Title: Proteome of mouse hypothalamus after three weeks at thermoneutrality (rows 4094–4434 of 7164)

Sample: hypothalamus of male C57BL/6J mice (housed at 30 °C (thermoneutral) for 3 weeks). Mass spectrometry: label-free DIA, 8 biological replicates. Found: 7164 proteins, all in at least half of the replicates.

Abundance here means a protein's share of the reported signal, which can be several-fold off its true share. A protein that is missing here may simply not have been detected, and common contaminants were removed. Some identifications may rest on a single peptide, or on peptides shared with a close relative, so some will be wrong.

- Sorting nexin-7 (Snx7)  14 ppm
- Oligosaccharyltransferase complex subunit OSTC (Ostc)  14 ppm
- Glutaminyl-peptide cyclotransferase (Qpct)  14 ppm
- ATP-binding cassette sub-family A member 2 (Abca2)  14 ppm
- Probable cysteine--tRNA ligase, mitochondrial (Cars2)  14 ppm
- Large ribosomal subunit protein mL64 (Gadd45gip1)  14 ppm
- E3 ubiquitin-protein ligase TRIP12 (Trip12)  14 ppm
- CBP80/20-dependent translation initiation factor (Ctif)  14 ppm
- Acetylcholinesterase (Ache)  14 ppm
- Kinase suppressor of Ras 1 (Ksr1)  14 ppm
- C-terminal-binding protein 2 (Ctbp2)  14 ppm
- Autophagy-related protein 9A (Atg9a)  14 ppm
- Protein arginine N-methyltransferase 8 (Prmt8/Prmt1)  14 ppm
- Required for meiotic nuclear division protein 1 homolog (Rmnd1)  14 ppm
- Protein argonaute-3 (Ago3/Ago2/Ago1)  14 ppm
- Coiled-coil-helix-coiled-coil-helix domain-containing protein 7 (Chchd7)  14 ppm
- Phosphopentomutase (Pgm2)  14 ppm
- Syntenin-1 (Sdcbp)  14 ppm
- Cytoplasmic polyadenylation element-binding protein 2 (Cpeb2)  14 ppm
- WD repeat-containing protein 82 (Wdr82)  14 ppm
- Calcium load-activated calcium channel (Tmco1)  14 ppm
- Gamma-tubulin complex component 3 (Tubgcp3)  14 ppm
- Endothelin-converting enzyme-like 1 (Ecel1)  14 ppm
- Ataxin-2 (Atxn2)  14 ppm
- Immunoglobulin-binding protein 1 (Igbp1)  14 ppm
- Histone H1.1 (H1-1)  14 ppm
- Hepatoma-derived growth factor-related protein 2 (Hdgfl2)  13 ppm
- CAP-Gly domain-containing linker protein 3 (Clip3)  13 ppm
- ER membrane protein complex subunit 4 (Emc4)  13 ppm
- Mitogen-activated protein kinase kinase kinase kinase 2 (Map4k2)  13 ppm
- Zinc finger matrin-type protein 2 (Zmat2)  13 ppm
- Ubiquitin-associated domain-containing protein 2 (Ubac2)  13 ppm
- Mitochondrial thiamine pyrophosphate carrier (Slc25a19)  13 ppm
- Fibroblast growth factor receptor substrate 3 (Frs3)  13 ppm
- Collagen alpha-2(I) chain (Col1a2)  13 ppm
- Uridine diphosphate glucose pyrophosphatase NUDT14 (Nudt14)  13 ppm
- Chloride channel CLIC-like protein 1 (Clcc1)  13 ppm
- Peroxisomal carnitine O-octanoyltransferase (Crot)  13 ppm
- Protein PRRC1 (Prrc1)  13 ppm
- Golgi-associated PDZ and coiled-coil motif-containing protein (Gopc)  13 ppm
- Translation initiation factor IF-2, mitochondrial (Mtif2)  13 ppm
- Myotubularin-related protein 13 (Sbf2/Sbf1)  13 ppm
- CKLF-like MARVEL transmembrane domain-containing protein 6 (Cmtm6)  13 ppm
- Cadherin-4 (Cdh4)  13 ppm
- Sodium/potassium/calcium exchanger 3 (Slc24a3)  13 ppm
- COX assembly mitochondrial protein 2 homolog (Cmc2)  13 ppm
- Vacuolar protein sorting-associated protein 41 homolog (Vps41)  13 ppm
- Double C2-like domain-containing protein beta (Doc2b/Doc2a)  13 ppm
- DNA-directed RNA polymerase II subunit RPB9 (Polr2i)  13 ppm
- Formin-like protein 2 (Fmnl2)  13 ppm
- Protein dispatched homolog 2 (Disp2)  13 ppm
- Histone-binding protein RBBP7 (Rbbp7)  13 ppm
- Platelet glycoprotein 4 (Cd36)  13 ppm
- Ectonucleoside triphosphate diphosphohydrolase 6 (Entpd6)  13 ppm
- E3 ubiquitin ligase Rnf157 (Rnf157/Mgrn1)  13 ppm
- Carbonic anhydrase 4 (Ca4)  13 ppm
- Raftlin (Rftn1)  13 ppm
- RWD domain-containing protein 4 (Rwdd4)  13 ppm
- GRAM domain-containing protein 4 (Gramd4)  13 ppm
- RB1-inducible coiled-coil protein 1 (Rb1cc1)  13 ppm
- Target of rapamycin complex subunit LST8 (Mlst8)  13 ppm
- COMM domain-containing protein 3 (Commd3)  13 ppm
- Tetratricopeptide repeat protein 9C (Ttc9c)  13 ppm
- CUE domain-containing protein 2 (Cuedc2)  13 ppm
- Legumain (Lgmn)  13 ppm
- Protein BUD31 homolog (Bud31)  13 ppm
- Small ribosomal subunit protein uS14m (Mrps14)  13 ppm
- GSK3B-interacting protein (Gskip)  13 ppm
- Metal transporter CNNM3 (Cnnm3)  13 ppm
- Coiled-coil domain-containing protein 93 (Ccdc93)  13 ppm
- Thiosulfate sulfurtransferase/rhodanese-like domain-containing protein 3 (Tstd3)  13 ppm
- Peroxisomal targeting signal 1 receptor (Pex5)  13 ppm
- Complex I assembly factor TMEM126B, mitochondrial (Tmem126b)  13 ppm
- Protein aurora borealis (Bora)  13 ppm, detected in 7 of 8
- Chromodomain-helicase-DNA-binding protein 4 (Chd4)  13 ppm
- SWI/SNF-related matrix-associated actin-dependent regulator of chromatin subfamily A member 4 (Smarca4/Smarca2)  13 ppm
- 5'-AMP-activated protein kinase subunit gamma-1 (Prkag1)  13 ppm
- MAM domain-containing glycosylphosphatidylinositol anchor protein 2 (Mdga2)  13 ppm
- Chromobox protein homolog 1 (Cbx1)  13 ppm
- WD repeat-containing protein 11 (Wdr11)  13 ppm
- Homer protein homolog 2 (Homer2)  13 ppm
- Testis-expressed protein 264 homolog (Tex264)  13 ppm
- UDP-N-acetylhexosamine pyrophosphorylase (Uap1)  13 ppm
- COMM domain-containing protein 5 (Commd5)  13 ppm
- Integrin-linked kinase-associated serine/threonine phosphatase 2C (Ilkap)  13 ppm
- BMP/retinoic acid-inducible neural-specific protein 1 (Brinp1)  13 ppm
- Alpha-taxilin (Txlna)  13 ppm
- RWD domain-containing protein 2A (Rwdd2a)  13 ppm
- Nucleus accumbens-associated protein 1 (Nacc1)  13 ppm
- TP53-regulated inhibitor of apoptosis 1 (Triap1)  13 ppm
- Leucine-rich repeat and immunoglobulin-like domain-containing nogo receptor-interacting protein 2 (Lingo2)  13 ppm
- Tetratricopeptide repeat protein 39B (Ttc39b)  13 ppm
- Dihydrofolate reductase (Dhfr)  13 ppm
- Ubiquinol-cytochrome c reductase complex assembly factor 4 (Uqcc4)  13 ppm
- Large ribosomal subunit protein uL1m (Mrpl1)  13 ppm
- Bcl2-associated agonist of cell death (Bad)  13 ppm
- Glutamate receptor ionotropic, kainate 3 (Grik3)  13 ppm
- Phosphatidylinositol 3-kinase regulatory subunit alpha (Pik3r1)  13 ppm
- Protein transport protein Sec61 subunit alpha isoform 1 (Sec61a1)  13 ppm
- Ribosome-releasing factor 2, mitochondrial (Gfm2)  13 ppm
- Neuroligin-1 (Nlgn1)  13 ppm
- Phosphatidylinositol-glycan-specific phospholipase D (Gpld1)  13 ppm
- Leucine zipper putative tumor suppressor 3 (Lzts3)  13 ppm
- Ragulator complex protein LAMTOR2 (Lamtor2)  13 ppm
- Metalloproteinase inhibitor 2 (Timp2)  13 ppm
- Receptor-binding cancer antigen expressed on SiSo cells (Ebag9)  13 ppm
- Adherens junction-associated protein 1 (Ajap1)  13 ppm
- G-protein coupled receptor-associated protein LMBRD2 (Lmbrd2)  13 ppm
- STE20-related kinase adapter protein alpha (Strada)  13 ppm
- Lipopolysaccharide-induced tumor necrosis factor-alpha factor homolog (Litaf)  13 ppm
- Seipin (Bscl2)  13 ppm
- RCC1 and BTB domain-containing protein 2 (Rcbtb2)  13 ppm
- Calcium-binding and coiled-coil domain-containing protein 1 (Calcoco1)  13 ppm
- Protein arginine methyltransferase NDUFAF7, mitochondrial (Ndufaf7)  13 ppm
- Deubiquitinase OTUD6B (Otud6b)  13 ppm
- Tomoregulin-2 (Tmeff2)  13 ppm
- Multiple coagulation factor deficiency protein 2 homolog (Mcfd2)  13 ppm
- RanBP-type and C3HC4-type zinc finger-containing protein 1 (Rbck1)  13 ppm
- Transmembrane and ubiquitin-like domain-containing protein 1 (Tmub1)  13 ppm
- Protein EFR3 homolog A (Efr3a)  13 ppm
- Receptor-type tyrosine-protein phosphatase gamma (Ptprg)  13 ppm
- Triokinase/FMN cyclase (Tkfc)  13 ppm
- Laminin subunit alpha-2 (Lama2)  13 ppm
- Alanine aminotransferase 1 (Gpt)  13 ppm
- Tubulin-specific chaperone cofactor E-like protein (Tbcel)  13 ppm
- Protein YIPF5 (Yipf5)  13 ppm
- Hydroxyacid-oxoacid transhydrogenase, mitochondrial (Adhfe1)  13 ppm
- RILP-like protein 1 (Rilpl1)  13 ppm
- Protein N-terminal glutamine amidohydrolase (Ntaq1)  13 ppm
- Putative RNA-binding protein Luc7-like 1 (Luc7l)  13 ppm
- UAP56-interacting factor (Fyttd1)  13 ppm
- PILR alpha-associated neural protein (Pianp)  13 ppm
- Alpha-parvin (Parva)  13 ppm
- Terminal uridylyltransferase 4 (Tut4/Tut7)  13 ppm
- Protein FAM171B (Fam171b)  13 ppm
- DnaJ homolog subfamily B member 14 (Dnajb14)  13 ppm
- Dopamine beta-hydroxylase (Dbh)  13 ppm
- Serine protease inhibitor A3M (Serpina3m)  13 ppm
- Signal recognition particle receptor subunit beta (Srprb)  13 ppm
- Molybdopterin synthase sulfur carrier subunit (Mocs2)  13 ppm
- SEC14 domain and spectrin repeat-containing protein 1 (Sestd1)  13 ppm
- Nucleolar transcription factor 1 (Ubtf)  13 ppm
- Anion exchange protein 2 (Slc4a2/Slc4a3)  13 ppm
- Nuclear receptor-binding protein 2 (Nrbp2)  13 ppm
- Platelet-activating factor acetylhydrolase (Pla2g7)  13 ppm
- Glycine amidinotransferase, mitochondrial (Gatm)  13 ppm
- CD59A glycoprotein (Cd59a)  13 ppm
- GPI-anchor transamidase component PIGT (Pigt)  13 ppm
- SLIT-ROBO Rho GTPase-activating protein 1 (Srgap1)  13 ppm
- Phosphatase and actin regulator 3 (Phactr3)  13 ppm
- SH2B adapter protein 1 (Sh2b1)  13 ppm
- RING finger protein 11 (Rnf11)  13 ppm
- Mitochondrial import inner membrane translocase subunit Tim23 (Timm23)  13 ppm
- Receptor-type tyrosine-protein phosphatase kappa (Ptprk)  13 ppm
- Transmembrane protein 254 (Tmem254)  13 ppm
- Cytochrome P450 2D11 (Cyp2d11)  13 ppm
- Amyloid-beta A4 precursor protein-binding family A member 2 (Apba2)  13 ppm
- U4/U6 small nuclear ribonucleoprotein Prp4 (Prpf4)  13 ppm
- Ankyrin repeat- and BTB/POZ domain-containing protein 3 (Abtb3)  13 ppm
- Probable RNA/DNA demethylase ALKBH6 (Alkbh6)  13 ppm
- Phosphopantothenoylcysteine decarboxylase (Ppcdc)  13 ppm
- Katanin p80 WD40 repeat-containing subunit B1 (Katnb1)  13 ppm
- Integrin beta-8 (Itgb8)  13 ppm
- Ceramide synthase 2 (Cers2)  13 ppm
- Sprouty-related, EVH1 domain-containing protein 1 (Spred1)  13 ppm
- Polypeptide N-acetylgalactosaminyltransferase 2 (Galnt2)  13 ppm
- Protein transport protein Sec61 subunit gamma (Sec61g)  13 ppm
- E3 ubiquitin-protein ligase RNF123 (Rnf123)  13 ppm
- Trafficking protein particle complex subunit 13 (Trappc13)  13 ppm
- Putative monooxygenase p33MONOX (P33monox)  13 ppm
- Actin-associated protein FAM107A (Fam107a)  13 ppm
- Metallothionein-3 (Mt3)  13 ppm
- Protein numb homolog (Numb)  13 ppm
- Netrin receptor UNC5C (Unc5c)  13 ppm
- Voltage-dependent calcium channel gamma-2 subunit (Cacng2)  13 ppm
- Regulator of G-protein signaling 7-binding protein (Rgs7bp)  13 ppm
- Noelin-3 (Olfm3)  13 ppm
- PDZ and LIM domain protein 1 (Pdlim1)  12 ppm
- Large ribosomal subunit protein mL55 (Mrpl55)  12 ppm
- 3'-5' RNA helicase YTHDC2 (Ythdc2)  12 ppm
- Charged multivesicular body protein 6 (Chmp6)  12 ppm
- Aldehyde dehydrogenase, dimeric NADP-preferring (Aldh3a1/Aldh3a2)  12 ppm
- Coiled-coil domain-containing protein 43 (Ccdc43)  12 ppm
- Serine/threonine-protein kinase 38-like (Stk38l)  12 ppm
- BCL2/adenovirus E1B 19 kDa protein-interacting protein 3 (Bnip3)  12 ppm
- Nuclear pore complex protein Nup88 (Nup88)  12 ppm
- Janus kinase and microtubule-interacting protein 3 (Jakmip3/Jakmip1)  12 ppm
- Insulin receptor substrate 2 (Irs2)  12 ppm
- Stonin-2 (Ston2)  12 ppm
- Complex I assembly factor TIMMDC1, mitochondrial (Timmdc1)  12 ppm
- ELMO domain-containing protein 1 (Elmod1)  12 ppm
- MAP/microtubule affinity-regulating kinase 4 (Mark4)  12 ppm
- DBIRD complex subunit ZNF326 (Znf326)  12 ppm
- Pleiotrophin (Ptn)  12 ppm
- Calponin-2 (Cnn2/Cnn3)  12 ppm
- Nucleoredoxin (Nxn)  12 ppm
- Actin-binding protein WASF2 (Wasf2)  12 ppm
- Disheveled-associated activator of morphogenesis 2 (Daam2)  12 ppm
- Sodium bicarbonate cotransporter 3 (Slc4a7/Slc4a8)  12 ppm
- Ubiquitin-conjugating enzyme E2 H (Ube2h)  12 ppm
- Large ribosomal subunit protein mL49 (Mrpl49)  12 ppm
- E3 ubiquitin-protein ligase RNF114 (Rnf114)  12 ppm
- Golgin subfamily A member 2 (Golga2)  12 ppm
- Syntaxin-4 (Stx4)  12 ppm
- EGF-like repeat and discoidin I-like domain-containing protein 3 (Edil3)  12 ppm
- Regulator of MON1-CCZ1 complex (Rmc1)  12 ppm
- Small ribosomal subunit protein uS7m (Mrps7)  12 ppm
- Haloacid dehalogenase-like hydrolase domain-containing 5 (Hdhd5)  12 ppm
- Rhomboid domain-containing protein 2 (Rhbdd2)  12 ppm
- Acid-sensing ion channel 1 (Asic1)  12 ppm
- Mitochondrial tRNA-specific 2-thiouridylase 1 (Trmu)  12 ppm
- Unconventional myosin-Ib (Myo1b)  12 ppm
- Small ribosomal subunit protein bS21m (Mrps21)  12 ppm
- Selenocysteine-specific elongation factor (Eefsec)  12 ppm
- Tubby protein (Tub)  12 ppm
- Claudin-10 (Cldn10)  12 ppm
- Sodium-independent sulfate anion transporter (Slc26a11)  12 ppm
- Transcription termination factor 2, mitochondrial (Mterf2)  12 ppm
- GDP-fucose protein O-fucosyltransferase 2 (Pofut2)  12 ppm
- Paired amphipathic helix protein Sin3a (Sin3a)  12 ppm
- Tubulin-specific chaperone E (Tbce)  12 ppm
- Autophagy-related protein 2 homolog A (Atg2a/Atg2b)  12 ppm
- Contactin-3 (Cntn3)  12 ppm
- Calsyntenin-3 (Clstn3)  12 ppm
- Junctional adhesion molecule B (Jam2)  12 ppm
- Cytochrome P450 4X1 (Cyp4x1)  12 ppm
- Leucine-rich repeat and fibronectin type-III domain-containing protein 2 (Lrfn2)  12 ppm
- Cytoplasmic dynein 2 intermediate chain 1 (Dync2i1)  12 ppm
- Kinesin-like protein KIF3C (Kif3c/Kif3b)  12 ppm
- Complement C1q subcomponent subunit B (C1qb)  12 ppm
- G0/G1 switch protein 2 (G0s2)  12 ppm
- Isoamyl acetate-hydrolyzing esterase 1 homolog (Iah1)  12 ppm
- Tyrosine-protein kinase BAZ1B (Baz1b)  12 ppm
- OTU domain-containing protein 4 (Otud4)  12 ppm
- Iduronate 2-sulfatase (Ids)  12 ppm
- N-acetylgalactosamine-6-sulfatase (Galns)  12 ppm
- E3 ubiquitin-protein ligase LRSAM1 (Lrsam1)  12 ppm
- NT-3 growth factor receptor (Ntrk3)  12 ppm
- GRB10-interacting GYF protein 1 (Gigyf1)  12 ppm
- HEAT repeat-containing protein 5B (Heatr5b)  12 ppm
- E3 ubiquitin-protein ligase synoviolin (Syvn1)  12 ppm
- Large ribosomal subunit protein mL62 (Mrpl58)  12 ppm
- MTOR-associated protein MEAK7 (Meak7)  12 ppm
- Phosphomannomutase 2 (Pmm2)  12 ppm
- Calcium homeostasis endoplasmic reticulum protein (Cherp)  12 ppm
- Nuclear pore complex protein Nup107 (Nup107)  12 ppm
- BTB/POZ domain-containing protein 8 (Btbd8)  12 ppm
- EH domain-binding protein 1 (Ehbp1)  12 ppm
- Mitotic-spindle organizing protein 2 (Mzt2)  12 ppm
- Glycogen [starch] synthase, muscle (Gys1)  12 ppm
- Phagosome assembly factor 1 (Phaf1)  12 ppm
- Rho GTPase-activating protein 12 (Arhgap12)  12 ppm
- Serine incorporator 3 (Serinc3)  12 ppm
- NEDD4 family-interacting protein 1 (Ndfip1)  12 ppm
- DNA-directed RNA polymerases I, II, and III subunit RPABC5 (Polr2l)  12 ppm
- Tensin-1 (Tns1)  12 ppm
- Stromal cell-derived factor 2 (Sdf2)  12 ppm
- Tenascin (Tnc)  12 ppm
- Lumican (Lum)  12 ppm, detected in 7 of 8
- Luc7-like protein 3 (Luc7l3)  12 ppm
- Adhesion G protein-coupled receptor B3 (Adgrb3)  12 ppm
- Intersectin-2 (Itsn2)  12 ppm
- Rho GDP-dissociation inhibitor 2 (Arhgdib)  12 ppm
- Purine-rich element-binding protein gamma (Purg)  12 ppm
- Nuclear ubiquitous casein and cyclin-dependent kinase substrate 1 (Nucks1)  12 ppm
- Kinetochore protein Nuf2 (Nuf2)  12 ppm
- Endoplasmic reticulum lectin 1 (Erlec1)  12 ppm
- Multifunctional procollagen lysine hydroxylase and glycosyltransferase LH3 (Plod3)  12 ppm
- Ras-related protein Rab-33A (Rab33a)  12 ppm
- DCN1-like protein 2 (Dcun1d2)  12 ppm
- Receptor tyrosine-protein kinase erbB-4 (Erbb4/Map3k10)  12 ppm
- NEDD8-conjugating enzyme UBE2F (Ube2f)  12 ppm
- Neuron-specific vesicular protein calcyon (Caly)  12 ppm
- Repulsive guidance molecule A (Rgma)  12 ppm
- Stearoyl-CoA desaturase 2 (Scd2)  12 ppm
- Bifunctional methylenetetrahydrofolate dehydrogenase/cyclohydrolase 2, mitochondrial (Mthfd2l)  12 ppm
- CD151 antigen (Cd151)  12 ppm
- Cerebellar degeneration-related protein 2-like (Cdr2l)  12 ppm
- ATP-binding cassette sub-family B member 10, mitochondrial (Abcb10)  12 ppm
- Uncharacterized protein C2orf72 homolog (Q9CYS6)  12 ppm
- Islet cell autoantigen 1-like protein (Ica1l)  12 ppm
- Testican-1 (Spock1)  12 ppm
- RUN and FYVE domain-containing protein 2 (Rufy2)  12 ppm
- Biotin--protein ligase (Hlcs)  12 ppm
- Tudor-interacting repair regulator protein (Nudt16l1)  12 ppm
- Polymerase delta-interacting protein 3 (Poldip3)  12 ppm
- A-kinase anchor protein 1, mitochondrial (Akap1)  12 ppm
- Cx9C motif-containing protein 4 (Cmc4)  12 ppm
- Threonylcarbamoyl-AMP synthase (Yrdc)  12 ppm
- Anaphase-promoting complex subunit 4 (Anapc4)  12 ppm
- Cytochrome P450 2D26 (Cyp2d26)  12 ppm
- Ceramide-1-phosphate transfer protein (Cptp)  12 ppm
- Oxidoreductase NAD-binding domain-containing protein 1 (Oxnad1)  12 ppm
- Copine-5 (Cpne5/Cpne8)  12 ppm
- N-alpha-acetyltransferase 35, NatC auxiliary subunit (Naa35)  12 ppm
- TBC1 domain family member 15 (Tbc1d15)  12 ppm
- Cytochrome P450 2J6 (Cyp2j6)  12 ppm
- Ankyrin repeat and MYND domain-containing protein 2 (Ankmy2)  12 ppm
- Single-stranded DNA-binding protein 3 (Ssbp3)  12 ppm
- Calponin-1 (Cnn1)  12 ppm, detected in 6 of 8
- Protein-serine O-palmitoleoyltransferase porcupine (Porcn)  12 ppm
- Cilia- and flagella-associated protein 20 (Cfap20)  12 ppm
- Opioid growth factor receptor-like protein 1 (Ogfrl1)  12 ppm
- NEDD4-like E3 ubiquitin-protein ligase WWP1 (Wwp1/Itch/Wwp2)  12 ppm
- Zinc finger FYVE domain-containing protein 21 (Zfyve21)  12 ppm
- Transmembrane protein 14C (Tmem14c)  12 ppm
- Elongator complex protein 4 (Elp4)  12 ppm
- Transcriptional regulator ATRX (Atrx)  12 ppm
- Histidine--tRNA ligase, mitochondrial (Hars2)  12 ppm
- COMM domain-containing protein 6 (Commd6)  12 ppm
- Voltage-dependent L-type calcium channel subunit beta-1 (Cacnb1)  12 ppm
- Rab9 effector protein with kelch motifs (Rabepk)  12 ppm
- Calcium/calmodulin-dependent protein kinase II inhibitor 2 (Camk2n2)  12 ppm
- Exportin-T (Xpot)  12 ppm
- F-actin-uncapping protein LRRC16A (Carmil1)  12 ppm
- Melanoma-associated antigen D1 (Maged1)  12 ppm
- 2-hydroxyacylsphingosine 1-beta-galactosyltransferase (Ugt8)  12 ppm
- Conserved oligomeric Golgi complex subunit 7 (Cog7)  12 ppm
- Rho guanine nucleotide exchange factor 1 (Arhgef1)  12 ppm
- Cytochrome c oxidase assembly protein COX20, mitochondrial (Cox20)  12 ppm
- Deoxynucleoside triphosphate triphosphohydrolase SAMHD1 (Samhd1)  12 ppm
- Collagen alpha-2(IV) chain (Col4a2)  12 ppm
- Calcium uptake protein 1, mitochondrial (Micu1)  12 ppm
- Serine protease HTRA1 (Htra1)  12 ppm
- Oxysterol-binding protein-related protein 11 (Osbpl11/Osbpl10)  12 ppm
- Inner nuclear membrane protein Man1 (Lemd3)  12 ppm
- Inter-alpha-trypsin inhibitor heavy chain H5 (Itih5)  12 ppm
- NHL repeat-containing protein 2 (Nhlrc2)  12 ppm
- La-related protein 6 (Larp6)  12 ppm
- Dual E2 ubiquitin-conjugating enzyme/E3 ubiquitin-protein ligase BIRC6 (Birc6)  12 ppm
- Synaptotagmin-17 (Syt17)  12 ppm
- Broad substrate specificity ATP-binding cassette transporter ABCG2 (Abcg2)  12 ppm
- Beta-2-glycoprotein 1 (Apoh)  12 ppm
- Arginine-hydroxylase NDUFAF5, mitochondrial (Ndufaf5)  12 ppm
- Serine/threonine-protein kinase WNK3 (Wnk3)  12 ppm
- Serine--tRNA ligase, mitochondrial (Sars2)  12 ppm
- Ashwin (Q922M7)  12 ppm
- Solute carrier family 25 member 33 (Slc25a33/Slc25a36)  12 ppm
- Mitochondrial potassium channel (Ccdc51)  12 ppm
- CCR4-NOT transcription complex subunit 10 (Cnot10)  11 ppm
- Glucose-6-phosphatase 3 (G6pc3)  11 ppm